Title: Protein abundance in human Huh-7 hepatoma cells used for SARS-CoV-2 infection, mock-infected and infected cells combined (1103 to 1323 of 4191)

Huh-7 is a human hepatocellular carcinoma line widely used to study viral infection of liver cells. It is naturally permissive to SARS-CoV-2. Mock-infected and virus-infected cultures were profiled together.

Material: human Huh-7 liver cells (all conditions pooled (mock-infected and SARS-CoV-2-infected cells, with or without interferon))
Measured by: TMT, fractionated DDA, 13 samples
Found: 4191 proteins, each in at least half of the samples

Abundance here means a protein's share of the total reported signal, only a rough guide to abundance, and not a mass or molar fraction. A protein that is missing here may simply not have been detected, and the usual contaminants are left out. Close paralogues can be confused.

POLR2A (DNA-directed RNA polymerase II subunit RPB1): 220 ppm; SNX6 (Sorting nexin-6): 220 ppm; CIAPIN1 (Anamorsin): 220 ppm; EIF3L (Eukaryotic translation initiation factor 3 subunit L): 220 ppm; ATAD3A (ATPase family AAA domain-containing protein 3A): 220 ppm; NAT10 (RNA cytidine acetyltransferase): 220 ppm; LIMA1 (LIM domain and actin-binding protein 1): 220 ppm; TRA2B (Transformer-2 protein homolog beta): 220 ppm; AHSA1 (Activator of 90 kDa heat shock protein ATPase homolog 1): 220 ppm; DTYMK (Thymidylate kinase): 220 ppm; BOP1 (Ribosome biogenesis protein BOP1): 220 ppm; GIGYF2 (GRB10-interacting GYF protein 2): 220 ppm; CCDC124 (Coiled-coil domain-containing protein 124): 220 ppm; PITPNA (Phosphatidylinositol transfer protein alpha isoform): 220 ppm; SNRPN/SNRPB (Small nuclear ribonucleoprotein-associated protein N): 220 ppm; NAA15 (N-alpha-acetyltransferase 15, NatA auxiliary subunit): 220 ppm.
YAP1 (Transcriptional coactivator YAP1): 220 ppm; STX3 (Syntaxin-3): 220 ppm; COX5A (Cytochrome c oxidase subunit 5A, mitochondrial): 220 ppm; COPS4 (COP9 signalosome complex subunit 4): 220 ppm; ARPC2 (Actin-related protein 2/3 complex subunit 2): 220 ppm; NIFK (MKI67 FHA domain-interacting nucleolar phosphoprotein): 220 ppm; H2BC21/H2BC17/H2BC3 (Histone H2B type 2-E): 220 ppm; SF3A2 (Splicing factor 3A subunit 2): 220 ppm; GLG1 (Golgi apparatus protein 1): 220 ppm; GRHPR (Glyoxylate reductase/hydroxypyruvate reductase): 220 ppm; CTSA (Lysosomal protective protein): 220 ppm; PNP (Purine nucleoside phosphorylase): 220 ppm; CSTB (Cystatin-B): 220 ppm; MCCC2 (Methylcrotonoyl-CoA carboxylase beta chain, mitochondrial): 220 ppm; SMARCC1 (SWI/SNF complex subunit SMARCC1): 220 ppm; PMPCA (Mitochondrial-processing peptidase subunit alpha): 220 ppm.
ADSL (Adenylosuccinate lyase): 220 ppm; CCAR1 (Cell division cycle and apoptosis regulator protein 1): 220 ppm; LRRFIP1 (Leucine-rich repeat flightless-interacting protein 1): 220 ppm; SMAP (Small acidic protein): 220 ppm; CDK6 (Cyclin-dependent kinase 6): 220 ppm; SALL4 (Sal-like protein 4): 220 ppm; UCHL5 (Ubiquitin carboxyl-terminal hydrolase isozyme L5): 220 ppm; COPE (Coatomer subunit epsilon): 210 ppm; SNRPD3 (Small nuclear ribonucleoprotein Sm D3): 210 ppm; UBE2M (NEDD8-conjugating enzyme Ubc12): 210 ppm; EHD1 (EH domain-containing protein 1): 210 ppm; SH3GLB1 (Endophilin-B1): 210 ppm; UTP14A (U3 small nucleolar RNA-associated protein 14 homolog A): 210 ppm; SLC25A3 (Solute carrier family 25 member 3): 210 ppm; SRBD1 (S1 RNA-binding domain-containing protein 1): 210 ppm; PAFAH1B1 (Platelet-activating factor acetylhydrolase IB subunit beta): 210 ppm.
AP3B1 (AP-3 complex subunit beta-1): 210 ppm; EIF3E (Eukaryotic translation initiation factor 3 subunit E): 210 ppm; LCMT1 (Leucine carboxyl methyltransferase 1): 210 ppm; TLN2 (Talin-2): 210 ppm; PYCR1 (Pyrroline-5-carboxylate reductase 1, mitochondrial): 210 ppm; PPIH (Peptidyl-prolyl cis-trans isomerase H): 210 ppm; TIMM9 (Mitochondrial import inner membrane translocase subunit Tim9): 210 ppm; RPL37A (Large ribosomal subunit protein eL43): 210 ppm; GOLM1 (Golgi membrane protein 1): 210 ppm; PHF5A (PHD finger-like domain-containing protein 5A): 210 ppm; PFN2 (Profilin): 210 ppm; RBM10 (RNA-binding protein 10): 210 ppm; TNS3 (Tensin-3): 210 ppm; HMGN1 (Non-histone chromosomal protein HMG-14): 210 ppm; ECPAS (Proteasome adapter and scaffold protein ECM29): 210 ppm; CAPN2 (Calpain-2 catalytic subunit): 210 ppm.
LGALS2 (Galectin-2): 210 ppm; RRS1 (Ribosome biogenesis regulatory protein homolog): 210 ppm; TSFM (Elongation factor Ts, mitochondrial): 210 ppm; GDI1 (Rab GDP dissociation inhibitor alpha): 210 ppm; PTPN11 (Tyrosine-protein phosphatase non-receptor type 11): 210 ppm; DYNC1LI1 (Cytoplasmic dynein 1 light intermediate chain 1): 200 ppm; RPL29 (Large ribosomal subunit protein eL29): 200 ppm; RBM4/RBM4B (RNA-binding protein 4): 200 ppm; RPS26/RPS26P11 (Small ribosomal subunit protein eS26): 200 ppm; KIF23 (Kinesin-like protein KIF23): 200 ppm; DLG1 (Disks large homolog 1): 200 ppm; FDPS (Farnesyl pyrophosphate synthase): 200 ppm; DDAH1 (N(G),N(G)-dimethylarginine dimethylaminohydrolase 1): 200 ppm; GRWD1 (Glutamate-rich WD repeat-containing protein 1): 200 ppm; AKR7A2 (Aflatoxin B1 aldehyde reductase member 2): 200 ppm; RNF20 (E3 ubiquitin-protein ligase BRE1A): 200 ppm.
USP7 (Ubiquitin carboxyl-terminal hydrolase 7): 200 ppm; PSMD13 (26S proteasome non-ATPase regulatory subunit 13): 200 ppm; PDLIM5 (PDZ and LIM domain protein 5): 200 ppm; GATD3 (Glutamine amidotransferase-like class 1 domain-containing protein 3, mitochondrial): 200 ppm; RPN2 (Dolichyl-diphosphooligosaccharide--protein glycosyltransferase subunit 2): 200 ppm; SAE1 (SUMO-activating enzyme subunit 1): 200 ppm; ANLN (Anillin): 200 ppm; CCDC47 (PAT complex subunit CCDC47): 200 ppm; MSH2 (DNA mismatch repair protein Msh2): 200 ppm; PPP1R2/PPP1R2B (Protein phosphatase inhibitor 2): 200 ppm; PLOD3 (Multifunctional procollagen lysine hydroxylase and glycosyltransferase LH3): 200 ppm; SNRNP40 (U5 small nuclear ribonucleoprotein 40 kDa protein): 200 ppm; ADD3 (Gamma-adducin): 200 ppm; PPIL1 (Peptidyl-prolyl cis-trans isomerase-like 1): 200 ppm; ITGAV (Integrin alpha-V): 200 ppm; EIF3M (Eukaryotic translation initiation factor 3 subunit M): 200 ppm.
BAG3 (BAG family molecular chaperone regulator 3): 200 ppm; XRCC1 (DNA repair protein XRCC1): 200 ppm; DDOST (Dolichyl-diphosphooligosaccharide--protein glycosyltransferase 48 kDa subunit): 200 ppm; PPIG (Peptidyl-prolyl cis-trans isomerase G): 200 ppm; PSMD12 (26S proteasome non-ATPase regulatory subunit 12): 200 ppm; PTPN1 (Tyrosine-protein phosphatase non-receptor type 1): 200 ppm; OGFR (Opioid growth factor receptor): 200 ppm; YWHAQ (14-3-3 protein theta): 200 ppm; CTBP1 (C-terminal-binding protein 1): 200 ppm; PFDN1 (Prefoldin subunit 1): 200 ppm; GCSH (Glycine cleavage system H protein, mitochondrial): 200 ppm; PDZK1/PDZK1P1 (Na(+)/H(+) exchange regulatory cofactor NHE-RF3): 200 ppm; PHF6 (PHD finger protein 6): 200 ppm; HIBCH (3-hydroxyisobutyryl-CoA hydrolase, mitochondrial): 200 ppm; HGS (Hepatocyte growth factor-regulated tyrosine kinase substrate): 200 ppm; PSMA2 (Proteasome subunit alpha type-2): 190 ppm.
EMD (Emerin): 190 ppm; MCTS1/MCTS2 (Malignant T-cell-amplified sequence 1): 190 ppm; GSTA2/GSTA3 (Glutathione S-transferase A2): 190 ppm; MRPS23 (Small ribosomal subunit protein mS23): 190 ppm; PSMB4 (Proteasome subunit beta type-4): 190 ppm; PDXDC1 (Pyridoxal-dependent decarboxylase domain-containing protein 1): 190 ppm; EXOSC10 (Exosome complex component 10): 190 ppm; MISP (Mitotic interactor and substrate of PLK1): 190 ppm; MTA2 (Metastasis-associated protein MTA2): 190 ppm; ECHDC1 (Ethylmalonyl-CoA decarboxylase): 190 ppm; CHMP4B (Charged multivesicular body protein 4b): 190 ppm; ETF1 (Eukaryotic peptide chain release factor subunit 1): 190 ppm; TRIP10 (Cdc42-interacting protein 4): 190 ppm; RBM22 (Pre-mRNA-splicing factor RBM22): 190 ppm; SH3PXD2B (SH3 and PX domain-containing protein 2B): 190 ppm; CD59 (CD59 glycoprotein): 190 ppm.
FABP3 (Fatty acid-binding protein, heart): 190 ppm; HUWE1 (E3 ubiquitin-protein ligase HUWE1): 190 ppm; CHERP (Calcium homeostasis endoplasmic reticulum protein): 190 ppm; CD44 (CD44 antigen): 190 ppm; CPPED1 (Serine/threonine-protein phosphatase CPPED1): 190 ppm; AGFG1 (Arf-GAP domain and FG repeat-containing protein 1): 190 ppm; RRP1B (Ribosomal RNA processing protein 1 homolog B): 190 ppm; BAG6 (Large proline-rich protein BAG6): 190 ppm; IPO7 (Importin-7): 190 ppm; PAXX (Protein PAXX): 190 ppm; SLK (STE20-like serine/threonine-protein kinase): 190 ppm; LYPLA2 (Acyl-protein thioesterase 2): 190 ppm; DAG1 (Dystroglycan 1): 190 ppm; NUP153 (Nuclear pore complex protein Nup153): 190 ppm; CYB5A (Cytochrome b5): 190 ppm; HDAC2 (Histone deacetylase 2): 190 ppm.
CLPB (Mitochondrial disaggregase): 190 ppm; ARFIP1 (Arfaptin-1): 190 ppm; GRSF1 (G-rich sequence factor 1): 190 ppm; MIA3 (Transport and Golgi organization protein 1 homolog): 180 ppm; ACSL3 (Fatty acid CoA ligase Acsl3): 180 ppm; SEC16A (Protein transport protein Sec16A): 180 ppm; CST4 (Cystatin-S): 180 ppm; NHP2 (H/ACA ribonucleoprotein complex subunit 2): 180 ppm; YTHDF1 (YTH domain-containing family protein 1): 180 ppm; VDAC3 (Non-selective voltage-gated ion channel VDAC3): 180 ppm; ARGLU1 (Arginine and glutamate-rich protein 1): 180 ppm; MAVS (Mitochondrial antiviral-signaling protein): 180 ppm; ENO2 (Gamma-enolase): 180 ppm; PALS2 (Protein PALS2): 180 ppm; EDC3 (Enhancer of mRNA-decapping protein 3): 180 ppm; IDE (Insulin-degrading enzyme): 180 ppm.
NAPG (Gamma-soluble NSF attachment protein): 180 ppm; GNAI3 (Guanine nucleotide-binding protein G(i) subunit alpha-3): 180 ppm; DNAJC9 (DnaJ homolog subfamily C member 9): 180 ppm; WDR18 (WD repeat-containing protein 18): 180 ppm; MAP2K2 (Dual specificity mitogen-activated protein kinase kinase 2): 180 ppm; UQCRFS1/UQCRFS1P1 (Cytochrome b-c1 complex subunit Rieske, mitochondrial): 180 ppm; M6PR (Cation-dependent mannose-6-phosphate receptor): 180 ppm; CSTF1 (Cleavage stimulation factor subunit 1): 180 ppm; IWS1 (Protein IWS1 homolog): 180 ppm; AP2A1 (AP-2 complex subunit alpha-1): 180 ppm; XPO1 (Exportin-1): 180 ppm; GAR1 (H/ACA ribonucleoprotein complex subunit 1): 180 ppm; ABHD12 (Lysophosphatidylserine lipase ABHD12): 180 ppm; NPTN (Neuroplastin): 180 ppm; TNPO1 (Transportin-1): 180 ppm; FAF2 (FAS-associated factor 2): 180 ppm.
CRKL (Crk-like protein): 180 ppm; RPL7L1 (Ribosomal protein uL30-like): 180 ppm; PMPCB (Mitochondrial-processing peptidase subunit beta): 180 ppm; S100A6 (Protein S100-A6): 180 ppm; DDX56 (Probable ATP-dependent RNA helicase DDX56): 180 ppm; SUPT5H (Transcription elongation factor SPT5): 180 ppm; SORD (Sorbitol dehydrogenase): 180 ppm; OPA1 (Dynamin-like GTPase OPA1, mitochondrial): 180 ppm; QDPR (Dihydropteridine reductase): 180 ppm; MPST (3-mercaptopyruvate sulfurtransferase): 180 ppm; RACGAP1 (Rac GTPase-activating protein 1): 170 ppm; ECH1 (Delta(3,5)-Delta(2,4)-dienoyl-CoA isomerase, mitochondrial): 170 ppm; CAPG (Macrophage-capping protein): 170 ppm; POLDIP3 (Polymerase delta-interacting protein 3): 170 ppm; SEC24C (Protein transport protein Sec24C): 170 ppm; MGST1 (Microsomal glutathione S-transferase 1): 170 ppm.
PUS7 (Pseudouridylate synthase 7 homolog): 170 ppm; FLII (Protein flightless-1 homolog): 170 ppm; BZW2 (eIF5-mimic protein 1): 170 ppm; PTGES2 (Prostaglandin E synthase 2): 170 ppm; GALK1 (Galactokinase): 170 ppm; MPHOSPH10 (U3 small nucleolar ribonucleoprotein protein MPP10): 170 ppm; CHP1 (Calcineurin B homologous protein 1): 170 ppm; FGG (Fibrinogen gamma chain): 170 ppm; NDUFB10 (NADH dehydrogenase [ubiquinone] 1 beta subcomplex subunit 10): 170 ppm; IST1 (IST1 homolog): 170 ppm; MRPS22 (Small ribosomal subunit protein mS22): 170 ppm; BAZ1B (Tyrosine-protein kinase BAZ1B): 170 ppm; HSPA14 (Heat shock 70 kDa protein 14): 170 ppm; SRC (Proto-oncogene tyrosine-protein kinase Src): 170 ppm; GOLGA2 (Golgin subfamily A member 2): 170 ppm; MRPL15 (Large ribosomal subunit protein uL15m): 170 ppm.
PFDN5 (Prefoldin subunit 5): 170 ppm; TOR1AIP1 (Torsin-1A-interacting protein 1): 170 ppm; DTX3L (E3 ubiquitin-protein ligase DTX3L): 170 ppm; CHCHD2/CHCHD2P9 (Coiled-coil-helix-coiled-coil-helix domain-containing protein 2): 170 ppm; TXNDC17 (Thioredoxin domain-containing protein 17): 170 ppm; CUL4A (Cullin-4A): 170 ppm; GSTK1 (Glutathione S-transferase kappa 1): 170 ppm; GORASP2 (Golgi reassembly-stacking protein 2): 170 ppm; MTA3 (Metastasis-associated protein MTA3): 170 ppm; ATP5MK (ATP synthase F(0) complex subunit k, mitochondrial): 170 ppm; AMT (Aminomethyltransferase, mitochondrial): 170 ppm; KRT7 (Keratin, type II cytoskeletal 7): 170 ppm; SPCS2 (Signal peptidase complex subunit 2): 170 ppm.